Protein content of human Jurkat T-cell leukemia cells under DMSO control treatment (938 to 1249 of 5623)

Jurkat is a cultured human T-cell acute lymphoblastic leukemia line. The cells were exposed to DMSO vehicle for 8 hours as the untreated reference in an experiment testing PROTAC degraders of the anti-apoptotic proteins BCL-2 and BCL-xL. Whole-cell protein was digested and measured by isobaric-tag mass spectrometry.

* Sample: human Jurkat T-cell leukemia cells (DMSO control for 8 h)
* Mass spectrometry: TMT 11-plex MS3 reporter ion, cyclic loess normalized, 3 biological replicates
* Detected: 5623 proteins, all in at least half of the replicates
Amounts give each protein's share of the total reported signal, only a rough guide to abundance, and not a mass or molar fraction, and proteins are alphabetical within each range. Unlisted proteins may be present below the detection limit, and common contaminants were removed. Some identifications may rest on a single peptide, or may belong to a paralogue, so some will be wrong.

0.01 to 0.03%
* L-aminoadipate-semialdehyde dehydrogenase-phosphopantetheinyl transferase (AASDHPPT)
* ATP-binding cassette sub-family B member 10, mitochondrial (ABCB10)
* 3-ketoacyl-CoA thiolase, mitochondrial (ACAA2)
* Cytoplasmic aconitate hydratase (ACO1)
* Low molecular weight phosphotyrosine protein phosphatase (ACP1)
* Alpha-centractin (ACTR1A)
* Mitochondrial inner membrane m-AAA protease component AFG3L2 (AFG3L2)
* Aminoacyl tRNA synthase complex-interacting multifunctional protein 2 (AIMP2)
* Adenylate kinase 2, mitochondrial (AK2)
* GTP:AMP phosphotransferase AK3, mitochondrial (AK3)
* Aldo-keto reductase family 1 member A1 (AKR1A1)
* Annexin A11 (ANXA11)
* Annexin A7 (ANXA7)
* AP-1 complex subunit mu-1 (AP1M1)
* Acylamino-acid-releasing enzyme (APEH)
* Rho GTPase-activating protein 1 (ARHGAP1)
* Rho guanine nucleotide exchange factor 1 (ARHGEF1)
* Rho guanine nucleotide exchange factor 6 (ARHGEF6)
* AT-rich interactive domain-containing protein 1A (ARID1A)
* Actin-related protein 2/3 complex subunit 1B (ARPC1B)
* Actin-related protein 2/3 complex subunit 3 (ARPC3)
* Actin-related protein 2/3 complex subunit 4 (ARPC4)
* Actin-related protein 2/3 complex subunit 5 (ARPC5)
* Histone chaperone ASF1A (ASF1A)
* Sodium/potassium-transporting ATPase subunit beta-3 (ATP1B3)
* ATP synthase F(1) complex subunit delta, mitochondrial (ATP5F1D)
* ATP synthase F(0) complex subunit C1, mitochondrial (ATP5MC1/ATP5MC2/ATP5MC3)
* ATP synthase F(0) complex subunit e, mitochondrial (ATP5ME)
* ATP synthase F(0) complex subunit g, mitochondrial (ATP5MG)
* V-type proton ATPase subunit B, brain isoform (ATP6V1B2)
* ATR-interacting protein (ATRIP)
* Ataxin-10 (ATXN10)
* Barrier-to-autointegration factor (BANF1)
* 3'(2'),5'-bisphosphate nucleotidase 1 (BPNT1)
* Splicing factor C9orf78 (C9orf78)
* Calcium-binding protein 39 (CAB39)
* Calcium-regulated heat-stable protein 1 (CARHSP1)
* Core-binding factor subunit beta (CBFB)
* Cell division cycle and apoptosis regulator protein 1 (CCAR1)
* T-cell surface glycoprotein CD3 delta chain (CD3D)
* CD99 antigen (CD99)
* Parafibromin (CDC73)
* Cyclin-dependent kinase 11B (CDK11B/CDK11A)
* Cyclin-dependent kinase 2 (CDK2)
* Protein CDV3 homolog (CDV3)
* MICOS complex subunit MIC19 (CHCHD3)
* Calcium homeostasis endoplasmic reticulum protein (CHERP)
* Charged multivesicular body protein 4b (CHMP4B)
* Anamorsin (CIAPIN1)
* CDGSH iron-sulfur domain-containing protein 1 (CISD1)
* Clathrin interactor 1 (CLINT1)
* ATP-dependent clpX-like chaperone, mitochondrial (CLPX)
* Clustered mitochondria protein homolog (CLUH)
* UMP-CMP kinase (CMPK1)
* CCHC-type zinc finger nucleic acid binding protein (CNBP)
* Coatomer subunit gamma-2 (COPG2)
* COP9 signalosome complex subunit 2 (COPS2)
* COP9 signalosome complex subunit 5 (COPS5)
* COP9 signalosome complex subunit 6 (COPS6)
* Cytochrome c oxidase subunit 7A2, mitochondrial (COX7A2)
* Cleavage and polyadenylation specificity factor subunit 3 (CPSF3)
* Carnitine O-palmitoyltransferase 1, liver isoform (CPT1A)
* Crk-like protein (CRKL)
* Quinone oxidoreductase (CRYZ)
* Casein kinase II subunit beta (CSNK2B)
* Cleavage stimulation factor subunit 2 (CSTF2)
* Cullin-3 (CUL3)
* Cullin-4A (CUL4A)
* Cullin-4B (CUL4B)
* Spliceosome-associated protein CWC15 homolog (CWC15)
* CWF19-like protein 1 (CWF19L1)
* DAZ-associated protein 1 (DAZAP1)
* m7GpppX diphosphatase (DCPS)
* Dynactin subunit 1 (DCTN1)
* Probable ATP-dependent RNA helicase DDX27 (DDX27)
* ATP-dependent RNA helicase DDX39A (DDX39A)
* ATP-dependent RNA helicase DDX42 (DDX42)
* 2,4-dienoyl-CoA reductase [(3E)-enoyl-CoA-producing], mitochondrial (DECR1)
* Density-regulated protein (DENR)
* 7-dehydrocholesterol reductase (DHCR7)
* Dihydrofolate reductase (DHFR/DHFR2)
* ATP-dependent DNA/RNA helicase DHX36 (DHX36)
* Exosome complex exonuclease RRP44 (DIS3)
* Developmentally-regulated GTP-binding protein 1 (DRG1)
* Cytoplasmic dynein 1 light intermediate chain 1 (DYNC1LI1)
* Ethylmalonyl-CoA decarboxylase (ECHDC1)
* Enoyl-CoA hydratase, mitochondrial (ECHS1)
* Endothelial differentiation-related factor 1 (EDF1)
* Eukaryotic translation initiation factor 1 (EIF1/EIF1B)
* Eukaryotic translation initiation factor 1A, X-chromosomal (EIF1AX/EIF1AY)
* Translation initiation factor eIF2B subunit alpha (EIF2B1)
* Eukaryotic translation initiation factor 3 subunit D (EIF3D)
* Eukaryotic translation initiation factor 4E (EIF4E)
* Protein 4.1 (EPB41)
* Epidermal growth factor receptor substrate 15-like 1 (EPS15L1)
* Endoplasmic reticulum aminopeptidase 1 (ERAP1)
* ERO1-like protein alpha (ERO1A)
* Endoplasmic reticulum resident protein 44 (ERP44)
* Phenylalanine--tRNA ligase alpha subunit (FARSA)
* Ferrochelatase, mitochondrial (FECH)
* Peptidyl-prolyl cis-trans isomerase FKBP1A (FKBP1A)
* Far upstream element-binding protein 3 (FUBP3)
* RNA-binding protein FXR1 (FXR1)
* Polypeptide N-acetylgalactosaminyltransferase 2 (GALNT2)
* Transcriptional repressor p66-alpha (GATAD2A)
* Glutamine amidotransferase-like class 1 domain-containing protein 3, mitochondrial (GATD3)
* Glutamate--cysteine ligase catalytic subunit (GCLC)
* Gem-associated protein 5 (GEMIN5)
* Gamma-glutamyl hydrolase (GGH)
* Guanine nucleotide-binding protein G(q) subunit alpha (GNAQ/GNA11)
* Bifunctional UDP-N-acetylglucosamine 2-epimerase/N-acetylmannosamine kinase (GNE)
* Nucleolar GTP-binding protein 2 (GNL2)
* Glucosamine-6-phosphate deaminase 1 (GNPDA1)
* GRB2-related adapter protein 2 (GRAP2)
* Glyoxylate reductase/hydroxypyruvate reductase (GRHPR)
* General transcription factor IIF subunit 2 (GTF2F2)
* Histone H1.2 (H1-2)
* Hematopoietic lineage cell-specific protein (HCLS1)
* Histone deacetylase 1 (HDAC1)
* Hepatoma-derived growth factor-related protein 2 (HDGFL2)
* Lymphoid-specific helicase (HELLS)
* Beta-hexosaminidase subunit beta (HEXB)
* Hexokinase-1 (HK1)
* Non-histone chromosomal protein HMG-14 (HMGN1)
* High mobility group nucleosome-binding domain-containing protein 5 (HMGN5)
* Heterogeneous nuclear ribonucleoprotein U-like protein 1 (HNRNPUL1)
* Putative heat shock protein HSP 90-beta 2 (HSP90AB2P)
* Putative heat shock protein HSP 90-beta 4 (HSP90AB4P)
* Heat shock 70 kDa protein 4L (HSPA4L)
* Hsp70-binding protein 1 (HSPBP1)
* Isopentenyl-diphosphate Delta-isomerase 1 (IDI1)
* Integrin-linked kinase-associated serine/threonine phosphatase 2C (ILKAP)
* Importin-4 (IPO4)
* Isochorismatase domain-containing protein 1 (ISOC1)
* Voltage-gated potassium channel subunit beta-2 (KCNAB2)
* Kinesin-like protein KIF15 (KIF15)
* Kinesin-like protein KIF2A (KIF2A)
* Kinesin-like protein KIF2C (KIF2C)
* Delta(14)-sterol reductase LBR (LBR)
* Vesicular integral-membrane protein VIP36 (LMAN2)
* U6 snRNA-associated Sm-like protein LSm2 (LSM2)
* Leucine zipper transcription factor-like protein 1 (LZTFL1)
* Mitotic spindle assembly checkpoint protein MAD2A (MAD2L1)
* Dual specificity mitogen-activated protein kinase kinase 2 (MAP2K2)
* Mitogen-activated protein kinase 1 (MAPK1)
* Midasin (MDN1)
* NAD-dependent malic enzyme, mitochondrial (ME2)
* LRP chaperone MESD (MESD)
* Macrophage migration inhibitory factor (MIF)
* Malectin (MLEC)
* MOB kinase activator 1A (MOB1A)
* Helicase MOV-10 (MOV10)
* Large ribosomal subunit protein bL12m (MRPL12)
* Small ribosomal subunit protein uS7m (MRPS7)
* mRNA turnover protein 4 homolog (MRTO4)
* Cytochrome c oxidase subunit 2 (MT-CO2)
* Myeloid-derived growth factor (MYDGF)
* Marginal zone B- and B1-cell-specific protein (MZB1)
* Alpha-soluble NSF attachment protein (NAPA)
* NAD(P)H-hydrate epimerase (NAXE)
* Condensin complex subunit 2 (NCAPH)
* Nuclear cap-binding protein subunit 1 (NCBP1)
* Cytochrome c oxidase subunit NDUFA4 (NDUFA4)
* MKI67 FHA domain-interacting nucleolar phosphoprotein (NIFK)
* NAD(P) transhydrogenase, mitochondrial (NNT)
* RNA-binding protein NOB1 (NOB1)
* BOS complex subunit NOMO2 (NOMO2/NOMO3)
* Sterol-4-alpha-carboxylate 3-dehydrogenase, decarboxylating (NSDHL)
* Nuclear ubiquitous casein and cyclin-dependent kinase substrate 1 (NUCKS1)
* Nuclear pore complex protein Nup107 (NUP107)
* Nuclear pore complex protein Nup133 (NUP133)
* Nuclear pore complex protein Nup153 (NUP153)
* Nuclear pore complex protein Nup155 (NUP155)
* Nuclear pore complex protein Nup98-Nup96 (NUP98)
* Nucleolar and spindle-associated protein 1 (NUSAP1)
* Osteoclast-stimulating factor 1 (OSTF1)
* Platelet-activating factor acetylhydrolase IB subunit alpha1 (PAFAH1B3)
* Poly(A)-specific ribonuclease PARN (PARN)
* Lymphokine-activated killer T-cell-originated protein kinase (PBK)
* Pericentriolar material 1 protein (PCM1)
* PEST proteolytic signal-containing nuclear protein (PCNP)
* 28 kDa heat- and acid-stable phosphoprotein (PDAP1)
* Protein RRP5 homolog (PDCD11)
* Pyruvate dehydrogenase E1 component subunit beta, mitochondrial (PDHB)
* PHD finger-like domain-containing protein 5A (PHF5A)
* Phosphatidylinositol transfer protein alpha isoform (PITPNA)
* Presequence protease, mitochondrial (PITRM1)
* 1-phosphatidylinositol 4,5-bisphosphate phosphodiesterase gamma-1 (PLCG1)
* Perilipin-3 (PLIN3)
* Mitochondrial-processing peptidase subunit beta (PMPCB)
* Polyribonucleotide nucleotidyltransferase 1, mitochondrial (PNPT1)
* Polymerase delta-interacting protein 3 (POLDIP3)
* DNA-directed RNA polymerase II subunit RPB1 (POLR2A)
* DNA-directed RNA polymerases I, II, and III subunit RPABC3 (POLR2H)
* Proteasome maturation protein (POMP)
* Amidophosphoribosyltransferase (PPAT)
* Peptidyl-prolyl cis-trans isomerase E (PPIE)
* Peptidyl-prolyl cis-trans isomerase-like 1 (PPIL1)
* Protein phosphatase methylesterase 1 (PPME1)
* Serine/threonine-protein phosphatase 2A 65 kDa regulatory subunit A beta isoform (PPP2R1B)
* Serine/threonine-protein phosphatase 5 (PPP5C)
* Serine/threonine-protein phosphatase 6 catalytic subunit (PPP6C)
* Protein kinase C alpha type (PRKCA)
* Serine/threonine-protein kinase PRP4 homolog (PRP4K)
* U4/U6 small nuclear ribonucleoprotein Prp3 (PRPF3)
* U4/U6 small nuclear ribonucleoprotein Prp4 (PRPF4)
* Phosphoribosyl pyrophosphate synthase-associated protein 2 (PRPSAP2)
* Protein PRRC2C (PRRC2C)
* Proteasome subunit beta type-6 (PSMB6)
* 26S proteasome non-ATPase regulatory subunit 10 (PSMD10)
* 26S proteasome non-ATPase regulatory subunit 4 (PSMD4)
* 26S proteasome non-ATPase regulatory subunit 5 (PSMD5)
* Tyrosine-protein phosphatase non-receptor type 1 (PTPN1)
* Tyrosine-protein phosphatase non-receptor type 11 (PTPN11)
* Pumilio homolog 1 (PUM1)
* Ras-related protein Rab-18 (RAB18)
* Ras-related protein Rab-1B (RAB1B)
* Ras-related protein Rab-5C (RAB5C)
* Ras-related protein Rab-8A (RAB8A)
* mRNA export factor RAE1 (RAE1)
* Splicing factor 45 (RBM17)
* RNA-binding protein 26 (RBM26)
* ATP-dependent DNA helicase Q1 (RECQL)
* Protein RER1 (RER1)
* Replication factor C subunit 5 (RFC5)
* Ribonuclease H2 subunit B (RNASEH2B)
* E3 ubiquitin-protein ligase BRE1B (RNF40)
* mRNA cap guanine-N(7) methyltransferase (RNMT)
* RNA-binding protein with serine-rich domain 1 (RNPS1)
* Replication protein A 14 kDa subunit (RPA3)
* RNA polymerase II-associated protein 3 (RPAP3)
* Ribosomal protein uL30-like (RPL7L1)
* Small ribosomal subunit protein eS21 (RPS21)
* Ribosomal RNA processing protein 1 homolog B (RRP1B)
* Ras suppressor protein 1 (RSU1)
* RNA polymerase-associated protein RTF1 homolog (RTF1)
* Runt-related transcription factor 1 (RUNX1)
* SUMO-activating enzyme subunit 1 (SAE1)
* Sorting and assembly machinery component 50 homolog (SAMM50)
* Succinate dehydrogenase [ubiquinone] iron-sulfur subunit, mitochondrial (SDHB)
* Protein transport protein Sec24C (SEC24C)
* Protein transport protein Sec31A (SEC31A)
* Nucleoporin SEH1 (SEH1L)
* Serpin B8 (SERPINB8)
* Serpin H1 (SERPINH1)
* Splicing factor 1 (SF1)
* Splicing factor 3B subunit 6 (SF3B6)
* 14-3-3 protein sigma (SFN)
* Sideroflexin-1 (SFXN1)
* Small glutamine-rich tetratricopeptide repeat-containing protein alpha (SGTA)
* Src kinase-associated phosphoprotein 1 (SKAP1)
* Superkiller complex protein 8 (SKIC8)
* Neutral amino acid transporter B(0) (SLC1A5)
* SAFB-like transcription modulator (SLTM)
* Small acidic protein (SMAP)
* Small nuclear ribonucleoprotein Sm D1 (SNRPD1)
* Small nuclear ribonucleoprotein Sm D3 (SNRPD3)
* Small nuclear ribonucleoprotein F (SNRPF)
* SNW domain-containing protein 1 (SNW1)
* Sorting nexin-3 (SNX3)
* Sorting nexin-5 (SNX5)
* Superoxide dismutase [Mn], mitochondrial (SOD2)
* Protein SON (SON)
* Sulfide:quinone oxidoreductase, mitochondrial (SQOR)
* Sorcin (SRI)
* Spermidine synthase (SRM)
* Serine/arginine-rich splicing factor 11 (SRSF11)
* Serine/arginine-rich splicing factor 3 (SRSF3)
* Signal transducer and activator of transcription 1-alpha/beta (STAT1)
* Signal transducer and activator of transcription 3 (STAT3)
* Spermatid perinuclear RNA-binding protein (STRBP)
* Dolichyl-diphosphooligosaccharide--protein glycosyltransferase subunit STT3A (STT3A)
* Symplekin (SYMPK)
* TAR DNA-binding protein 43 (TARDBP)
* Tubulin-folding cofactor B (TBCB)
* Tubulin-specific chaperone D (TBCD)
* Tubulin-specific chaperone E (TBCE)
* F-box-like/WD repeat-containing protein TBL1XR1 (TBL1XR1)
* Transducin beta-like protein 3 (TBL3)
* FAST kinase domain-containing protein 4 (TBRG4)
* Transcription elongation factor A protein 1 (TCEA1)
* THO complex subunit 3 (THOC3)
* THO complex subunit 5 (THOC5)
* TIP41-like protein (TIPRL)
* Transmembrane emp24 domain-containing protein 10 (TMED10)
* Mitochondrial import receptor subunit TOM22 homolog (TOMM22)
* Torsin-1A-interacting protein 1 (TOR1AIP1)
* Pre-rRNA-processing protein TSR1 homolog (TSR1)
* Tetratricopeptide repeat protein 1 (TTC1)
* Tubulin--tyrosine ligase-like protein 12 (TTLL12)
* Titin (TTN)
* Twinfilin-2 (TWF2)
* Alpha-taxilin (TXLNA)
* Thioredoxin domain-containing protein 12 (TXNDC12)
* Thioredoxin-like protein 1 (TXNL1)
* U2 snRNP-associated SURP motif-containing protein (U2SURP)
* NEDD8-conjugating enzyme Ubc12 (UBE2M)
* Ubiquilin-2 (UBQLN2)
* Ubiquitin carboxyl-terminal hydrolase isozyme L5 (UCHL5)
* Ubiquitin-fold modifier 1 (UFM1)
* Cytochrome b-c1 complex subunit 7 (UQCRB)
* Cytochrome b-c1 complex subunit 1, mitochondrial (UQCRC1)
* Ubiquitin carboxyl-terminal hydrolase 11 (USP11)
* Ubiquitin carboxyl-terminal hydrolase 5 (USP5)
* Vacuolar protein sorting-associated protein 29 (VPS29)
* Tryptophan--tRNA ligase, cytoplasmic (WARS1)
* WD repeat and HMG-box DNA-binding protein 1 (WDHD1)
* WD repeat-containing protein 36 (WDR36)
* WD repeat-containing protein 82 (WDR82)
* Exportin-7 (XPO7)
* Transcriptional repressor protein YY1 (YY1)
* Zinc finger CCCH domain-containing protein 15 (ZC3H15)